**DCBLD1 – Discoidin, CUB and LCCL domain-containing protein 1, Homo sapiens**

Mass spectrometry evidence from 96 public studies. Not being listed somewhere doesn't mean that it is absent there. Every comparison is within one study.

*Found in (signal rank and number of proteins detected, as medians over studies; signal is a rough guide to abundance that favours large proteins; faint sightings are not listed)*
NCI-H2030 cells [#750 of 5000 (1 study)]
PEO1 cells [#1400 of 6300 (1 study)]
A549-ACE2 cells (Homo sapiens with Severe acute respiratory syndrome-related coronavirus) [#1600 of 5700 (1 study)]
A549-ACE2 cells [#1600 of 5700 (1 study)]
A549-ACE2 cells (Homo sapiens with Severe acute respiratory syndrome coronavirus 2) [#1700 of 5700 (1 study)]
neural progenitor cells [#1100 of 2200 (1 study)]
amniotic fluid [#1200 of 1800 (1 study)]
cortical neurons [#1500 of 2200 (1 study)]
IMR-90 cells [#3100 of 8500 (1 study)]
hTERT-BJ-5ta fibroblasts [#1600 of 2300 (1 study)]
mesangial cells [#2900 of 6800 (1 study)]
OV231 cells [#3100 of 7200 (1 study)]
dermal fibroblasts [#3000 of 5800 (2 studies, 2500 to 3500)]
N/TERT-1 keratinocytes [#3400 of 6900 (1 study)]
1BR3-hTERT cells [#3600 of 7400 (1 study)]
lung endothelial cells [#4000 of 8500 (1 study)]
blood outgrowth endothelial cells [#3900 of 8300 (1 study)]
cardiac endothelial cells [#4000 of 8400 (1 study)]
A549 cells [#3600 of 7100 (4 studies, 3100 to 5200)]
kidney endothelial cells [#4100 of 8500 (1 study)]
mesenchymal stem cells [#3600 of 6300 (1 study)]
HepG2 cells [#4000 of 7700 (4 studies, 2800 to 4700)]
SCaBER cells [#3300 of 5400 (1 study)]
KM12L4a cells [#3500 of 5600 (1 study)]
foreskin fibroblasts [#4000 of 7200 (1 study)]
MCF10A cells [#4000 of 6800 (2 studies, 3600 to 4300)]
brain endothelial cells [#4400 of 8500 (1 study)]
fibroblasts (Homo sapiens with Murine respirovirus) [#4100 of 7300 (1 study)]
liver endothelial cells [#4400 of 8400 (1 study)]
aortic endothelial cells [#4500 of 8600 (1 study)]
placenta barrier model [#4100 of 7000 (1 study)]
A549 cells (Homo sapiens with Influenza A virus) [#4500 of 8600 (1 study)]
NCI-H929 cells [#4500 of 8500 (1 study)]
fibroblasts [#4200 of 7500 (2 studies, 4000 to 4500)]
umbilical vein endothelial cells [#4000 of 6500 (1 study)]
PANC-1 cells [#4600 of 8600 (1 study)]
Hs 578T cells [#3800 of 5800 (1 study)]
BT-20 cells [#4500 of 8100 (1 study)]
HUVEC [#4400 of 7500 (2 studies, 4300 to 4500)]
DLD-1 cells [#4700 of 8100 (2 studies, 2800 to 6600)]
SNU-423 cells [#4200 of 6600 (1 study)]
giant cell tumor of bone cells [#4400 of 7000 (1 study)]
HFFF-TERT fibroblasts (Homo sapiens with human cytomegalovirus) [#4000 of 5800 (1 study)]
bone marrow mesenchymal stem cells [#4400 of 7100 (1 study)]
U2OS cells [#5000 of 8700 (3 studies, 3200 to 6400)]
HCT116 cells [#5100 of 9000 (1 study)]
osteoblasts [#4600 of 7100 (1 study)]
OECM-1 cells [#4500 of 6700 (1 study)]
Hep3B2.1-7 cells [#4600 of 6600 (1 study)]
hTERT RPE-1 cells [#4800 of 7100 (1 study)]
A375 cells [#5400 of 9000 (1 study)]
OVCAR-3 cells [#4900 of 7300 (1 study)]
lentoid bodies [#5900 of 8700 (1 study)]
Huh7 cells [#6500 of 9800 (3 studies, 4800 to 6700)]

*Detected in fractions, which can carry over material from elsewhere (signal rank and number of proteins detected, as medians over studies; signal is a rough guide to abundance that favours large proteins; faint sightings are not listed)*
HFFF-TERT fibroblasts, cell surface [#78 of 1900 (2 studies)]
pancreatic stellate cells, cell surface [#120 of 1800 (1 study)]
N/TERT keratinocytes, cell surface [#190 of 2800 (1 study)]
HaCaT cells, cell surface [#130 of 1100 (1 study)]
PANC-1 cells, cell surface [#210 of 1400 (1 study)]
MIA PaCa-2 cells, cell surface [#240 of 1300 (1 study)]
MIA PaCa-2 cells, culture medium [#250 of 1100 (1 study)]
PANC-1 cells, culture medium [#260 of 1200 (1 study)]
HF-TERT fibroblasts, cell surface (Homo sapiens with human cytomegalovirus) [#340 of 1700 (1 study)]
plasma cells, cell surface [#650 of 3500 (1 study)]
colorectal cancer organoids, culture medium [#810 of 3700 (1 study)]
fibroblasts, organelles [#1900 of 6700 (1 study)]

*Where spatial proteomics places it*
plasma membrane [NCI-H322 cells, HEK293 cells, SGBS adipocytes, SGBS preadipocytes]

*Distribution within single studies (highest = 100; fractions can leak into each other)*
upper aerodigestive tract cancer cell lines 100, central nervous system cancer cell lines 76, urinary tract cancer cells 72, bone cancer cell lines 70, down to haematopoietic and lymphoid cancer cell lines 25
HCC1954 cells 100, BT-549 cells 84, HCC70 cells 71, HCC1937 cells 63, down to SK-BR-3 cells 45
SUM149PT cells 100, HCC38 cells 82, BT-20 cells 79, HCC1143 cells 70, down to T47D cells 38
RPE1 cells 100, U2OS cells 55, HEK293T cells 19, HCT116 cells 13
NCI-H1437 cells culture medium 100, NCI-H1975 cells culture medium 51, NCI-H23 cells culture medium 16

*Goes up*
embryoid bodies differentiated from human HS980 embryonic stem cells vs human HS980 embryonic stem cells | embryoid body differentiation vs undifferentiated stem cells | 1.5x (n=3)
human Huh7 cells | 10 µM DUBTAC A1 (48 h) vs DMSO | 2x (n=3)
human Huh7 hepatoma cells | 10 mM FAC vs untreated | 1.6x (n=4)
human Huh7 hepatoma cells | 10 mM FAC with copper vs untreated | 1.5x (n=4)
induced hepatocytes differentiated from human iPSCs in culture vs human induced pluripotent stem cells | induced hepatocytes vs iPSCs, both control | 1.7x (n=5)
decellularized extracellular matrix deposited by iPSC-derived cardiac fibroblasts | pro-fibrotic conditions (no bFGF, higher seeding density) vs control (bFGF) | 1.8x (n=3)
human iPSC-derived endothelial cells vs human induced pluripotent stem cells | iPSC-derived endothelial cells (day 21) vs undifferentiated iPSCs | 11x (n=3)
human Ff-I01 iPSCs differentiated into hepatocyte-like cells in 2D culture | day 7 of differentiation vs day 0 iPSCs | 2.4x (n=3)
human Ff-I01 iPSCs differentiated into hepatocyte-like cells in 2D culture | day 9 of differentiation vs day 0 iPSCs | 3.7x (n=3)
human Ff-I01 iPSCs differentiated into hepatocyte-like cells in 2D culture | day 11 of differentiation vs day 0 iPSCs | 4.8x (n=3)
human Ff-I01 iPSCs differentiated into hepatocyte-like cells in 2D culture | day 13 of differentiation vs day 0 iPSCs | 8.3x (n=3); this study has 2 more such comparisons
culture medium of human kidney PDGFRβ+ mesenchymal cells | TGF-β1 (48 h) vs untreated | 1.4x (n=3)
culture medium of human kidney PDGFRβ+ mesenchymal cells | TGF-β1 (72 h) vs untreated | 1.6x (n=3)
culture medium of human kidney PDGFRβ+ mesenchymal cells | TGF-β1 (96 h) vs untreated | 1.8x (n=3)
human LX2 hepatic stellate cells | TGFb vs serum-free medium alone | 1.8x (n=3)
human LX-2 hepatic stellate cell line lysates | TGF-β1 vs untreated | 2x (n=6)
conditioned medium of human LX-2 hepatic stellate cell line | TGF-β1 vs untreated | 1.7x (n=4)
human MDA-MB-231 breast cancer cells | palbociclib (7 days) vs DMSO, in serum-containing medium | 1.5x (n=2)
conditioned medium of human MIA PaCa-2 cells | MMP15 siRNA vs control siRNA | 1.8x (n=3)
conditioned medium of immortalized Duchenne muscular dystrophy human myotubes | TGFb1 (20 ng/ml, 5 h) vs untreated, both with SETDB1 knockdown | 3.4x (n=3)
human OCI-Ly8 diffuse large B cell lymphoma cells | EZH2 inhibitor vs DMSO | 1.6x (n=4)
human OCI-Ly8 diffuse large B cell lymphoma cells | DOT1L inhibitor plus EZH2 inhibitor vs DMSO | 2.2x (n=4)
human umbilical vein endothelial cells (HUVEC) cultured under flow or static conditions | oscillatory shear stress vs static | 1.9x (n=4)

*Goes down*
albumin-depleted amniotic fluid from pregnant women | about 31-33 weeks vs about 26 weeks of gestation | 1.8x (n=7)
cultured human cells (FamC set) | Torin plus ATR inhibitor vs Torin alone | 1.5x (n=4)
cultured human cells (FamB set) | Torin plus ATR inhibitor vs Torin alone | 1.4x (n=4)
embryoid bodies differentiated from human hi12 iPSCs vs human hi12 induced pluripotent stem cells | embryoid bodies vs iPSCs | 1.9x (n=3)
human HFFF-TERT fibroblasts, cell-surface glycoprotein enrichment | vaccinia virus infection (18 h) vs mock | 1.6x (n=2)
proliferative early-passage human IMR90 lung fibroblasts | DMAG-17 (3 days) vs untreated | 1.7x (n=3)
H9 human embryonic stem cells differentiating into induced neurons by NGN2 induction | day 2 vs day 0 of neuronal differentiation | 1.3x (n=2)
H9 human embryonic stem cells differentiating into induced neurons by NGN2 induction | day 4 vs day 0 of neuronal differentiation | 1.3x (n=2)
H9 human embryonic stem cells differentiating into induced neurons by NGN2 induction | day 6 vs day 0 of neuronal differentiation | 1.7x (n=2)
H9 human embryonic stem cells differentiating into induced neurons by NGN2 induction | day 8 vs day 0 of neuronal differentiation | 1.9x (n=2); this study has 2 more such comparisons
human induced pluripotent stem cells 201B7 vs human dermal fibroblasts HDF1388 in culture | iPSC 201B7 vs parental dermal fibroblasts | 2.6x (n=3)
immortalized human KM155C25 skeletal muscle satellite cells | differentiation day 4 (96 h) vs proliferating myoblasts (day -1) | 1.5x (n=3)
human PANC-1 pancreatic cancer cells | RMC-7977 (24 h) vs DMSO | 2.1x (n=3)
human PANC-1 pancreatic cancer cells | RMC-7977 (168 h) vs DMSO | 2.6x (n=3)
human PaTu-8902 pancreatic cancer cells | 5 uM brequinar (7 days) vs DMSO | 1.5x (n=3)
human umbilical vein endothelial cells (HUVEC) cultured under flow or static conditions | laminar vs oscillatory shear stress | 1.9x (n=4)

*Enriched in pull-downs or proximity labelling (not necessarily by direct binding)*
PhastID proximity-labeling streptavidin pull-downs from human A549 cells | wild-type KRAS PhastID pull-down vs no-bait control | 150x (n=3)
PhastID proximity-labeling streptavidin pull-downs from human A549 cells | KRAS G12C PhastID pull-down vs no-bait control | 250x (n=3)
PhastID proximity-labeling streptavidin pull-downs from human A549 cells | KRAS G12D PhastID pull-down vs no-bait control | 290x (n=3)
PhastID proximity-labeling streptavidin pull-downs from human A549 cells | KRAS G12V PhastID pull-down vs no-bait control | 170x (n=3)
streptavidin pull-downs of biotinylated proteins from CD9-knockout human A549 lung epithelial cells | CD9-TurboID vs cytosolic TurboID, 30 min biotin | quantified only in CD9 uninfected 30 min (n=3)
streptavidin pull-downs of biotinylated proteins from CD9-knockout human A549 lung epithelial cells | CD9-TurboID vs cytosolic TurboID, 60 min biotin | quantified only in CD9 uninfected 60 min (n=3)
streptavidin pull-downs of biotinylated proteins from CD9-knockout human A549 lung epithelial cells | CD9-TurboID vs cytosolic TurboID, 240 min biotin | quantified only in CD9 uninfected 240 min (n=3)
streptavidin pull-downs of surface proximity-biotinylated proteins from human BLM melanoma cells | anti-PD-L1 proximity biotinylation pull-down vs IgG1 isotype control | 3x (n=3)
anti-FLAG pull-downs from human HEK293 cells | FLAG-ACAD11 pull-down vs empty vector control pull-down | 3.4x (n=5)
BirA*-FLAG bait BioID streptavidin pull-downs from human Flp-In T-REx 293 cells | Kir2.1 wild-type BioID vs transmembrane control BioID | quantified only in Kir2.1 WT (n=3)
cell surface of human 293T cells | biotinylated glycoproteins vs non-biotinylated background, parental cells | 140x (n=4)
cell surface of human 293T cells | biotinylated glycoproteins vs non-biotinylated background, TECPR2 mutant cells | 270x (n=4)
surface-biotinylated proteins from human NCH82 glioblastoma cells | biotin-labelled surface pull-down vs no-biotin control | quantified only in NCH82 biotin (n=3)

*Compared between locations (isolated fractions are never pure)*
Homo sapiens cell surface | RS4;11 B-ALL cells vs EBV B lymphoblastoid cells | quantified only in EBV B cells (n=3)

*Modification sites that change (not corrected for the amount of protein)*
S513 phosphorylation (Q8N8Z6): human HMEC-1 microvascular endothelial cells | calcium ionophore-derived EVs (30 min) vs PBS | 1.7x lower (n=3)
S513 phosphorylation (Q8N8Z6): human PANC-1 pancreatic carcinoma cells | vvDD-IL2 vaccinia virus infection vs mock | 1.4x lower (n=4)
S513 phosphorylation (Q8N8Z6): human RPE-1 retinal pigment epithelial cells | kinase-dead DYRK1A(K188R)-SFB vs wild-type DYRK1A-SFB overexpression | 1.8x lower (n=4)
S556 phosphorylation (Q8N8Z6): human DLD-1 cells | 10% serum (10 min) vs untreated | 2.1x higher (n=4)
S635 phosphorylation (Q8N8Z6): human cardiac myocytes (HCM) in culture | 10% serum (10 min) vs untreated | 1.7x higher (n=4)
S635 phosphorylation (Q8N8Z6): human HaCaT cells | 10% serum (10 min) vs untreated | 24x higher (n=4)
S635 phosphorylation (Q8N8Z6): human ML-1 cells | 10% serum (10 min) vs untreated | 1.5x higher (n=4)
S635 phosphorylation (Q8N8Z6): differentiated human SGBS adipocytes at day 12 | 2 µM rosiglitazone vs solvent control | 3.7x lower (n=4)
T548 phosphorylation (Q8N8Z6): human DLD-1 cells | 10% serum (10 min) vs untreated | 1.9x lower (n=4)
T614 phosphorylation (Q8N8Z6): human cardiac myocytes (HCM) in culture | 10% serum (10 min) vs untreated | 3.3x higher (n=4)
T614 phosphorylation (Q8N8Z6): human DLD-1 cells | 10% serum (10 min) vs untreated | 1.7x higher (n=4)
T614 phosphorylation (Q8N8Z6): human ML-1 cells | 10% serum (10 min) vs untreated | 2.3x higher (n=4)
Y589 phosphorylation (Q8N8Z6): human SW620 colorectal carcinoma cells | regorafenib, selumetinib, vemurafenib and GDC-0994 combination vs vehicle | 1.7x lower (n=2)
Y621 phosphorylation (Q8N8Z6): human SW620 colorectal carcinoma cells | regorafenib, selumetinib, vemurafenib and GDC-0994 combination vs vehicle | 1.7x lower (n=2)